# Mus musculus Dazl (Deleted in azoospermia-like) [Q64368]

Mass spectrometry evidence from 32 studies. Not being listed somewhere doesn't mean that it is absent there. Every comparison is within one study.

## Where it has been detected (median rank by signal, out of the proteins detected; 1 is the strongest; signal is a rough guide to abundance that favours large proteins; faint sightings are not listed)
spermatocytes | rank 720 of 7000 (1 study)
spermatogonia | rank 990 of 5900 (2 studies, 940 to 1100)
round spermatids | rank 1400 of 6100 (2 studies, 1200 to 1500)
testis | rank 1800 of 5900 (7 studies, 1300 to 2900)
embryonic stem cells | rank 2000 of 5600 (9 studies, middle half 1400 to 2700)
oocytes | rank 1700 of 3600 (4 studies, 540 to 2300)
MII oocytes | rank 2100 of 5200 (3 studies, 1400 to 2500)
CGR8 cells | rank 2400 of 6000 (1 study)
full-grown oocytes | rank 1900 of 3800 (2 studies, 1900 to 2000)
late 1-cell embryo | rank 2800 of 5200 (2 studies, 2400 to 3200)

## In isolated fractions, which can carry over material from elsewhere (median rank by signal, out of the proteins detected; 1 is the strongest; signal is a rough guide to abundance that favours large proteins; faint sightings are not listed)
leptotene/zygotene spermatocytes, chromatin | rank 40 of 1700 (1 study)
pachytene/diplotene/diakinesis spermatocytes, chromatin | rank 240 of 2000 (1 study)

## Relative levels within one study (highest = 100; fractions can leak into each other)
MII oocytes 100, late 1-cell embryo 79, late 2-cell embryo 20, 4-cell embryo 13, down to morula 5

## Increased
cycloheximide (9 h) vs untreated (9 h) [cultured early preimplantation embryos of mice]: 2.8-fold (n=2)
MG132 (9 h) vs untreated (9 h) [cultured early preimplantation embryos of mice]: 4.5-fold (n=2)
2i + LIF medium vs serum + LIF medium [chromatin purified by SPACE from 46C mouse embryonic stem cells]: 5.6-fold (n=2)
early pachytene vs zygotene spermatocytes [sorted male germ cells from mouse testis]: 1.8-fold (n=3)

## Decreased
blastocyst vs full-grown oocyte [blastocysts from C57BL/6J female x PWK/PhJ male mice, cultured in vitro from 8-cell embryos vs full-grown oocytes of C57BL/6J female mice]: quantified only in Full-grown oocyte (n=2)
untreated culture for 12 h vs 0 h [cultured early preimplantation embryos of mice]: 2.7-fold (n=2)
48 h of epiblast-like cell induction vs untreated [mouse embryonic stem cells (E14TG2a) differentiated towards epiblast-like cells]: 6.9-fold (n=4)
72 h of epiblast-like cell induction vs untreated [mouse embryonic stem cells (E14TG2a) differentiated towards epiblast-like cells]: 34-fold (n=4)
serum/LIF steady state vs 2iL ground state [mouse E14Tg2a embryonic stem cells]: 41-fold (n=3)
epiblast-like stem cells (72 h) vs 2iL ground state [mouse E14Tg2a embryonic stem cells]: 18-fold (n=3)
2iL to serum/LIF for 3 days vs 2iL [mouse E14Tg2a embryonic stem cells]: 27-fold (n=3)
2iL to serum/LIF for 7 days vs 2iL [mouse E14Tg2a embryonic stem cells]: 29-fold (n=3); this study has 3 more such comparisons
48 h vs 0 h [mouse embryonic stem cell-derived gastruloids]: quantified only in 0 h (n=3)
72 h vs 0 h [mouse embryonic stem cell-derived gastruloids]: quantified only in 0 h (n=3)
96 h vs 0 h [mouse embryonic stem cell-derived gastruloids]: quantified only in 0 h (n=3)
120 h vs 0 h [mouse embryonic stem cell-derived gastruloids]: quantified only in 0 h (n=3)
late 2-cell embryo vs late 1-cell embryo [mouse oocytes and preimplantation embryos]: 3.9-fold (n=3)
8F mini-oocytes (day 21) vs in vivo fully grown oocytes [oocyte-like cells (mini-oocytes) induced in culture from mouse embryonic stem cells vs fully grown oocytes collected from ovaries of mice]: quantified only in In vivo oocytes (n=3)
early diplotene vs late pachytene spermatocytes [sorted male germ cells from mouse testis]: 1.9-fold (n=3)
NHWD870 (4 mg/kg, 3 weeks) vs untreated [testis of six-week-old male C57 mice]: 1.3-fold (n=3)
Stra8-Cre Rnu11 (U11 snRNA) knockout vs control [testes of postnatal day 14 mice]: 1.8-fold (n=3)

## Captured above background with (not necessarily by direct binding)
FLAG-Eif4a2 isoform 1 pull-down vs empty FLAG vector [anti-FLAG pull-downs from Eif4a2-knockout mouse embryonic stem cells]: quantified only in Eif4a2 iso1 (n=3)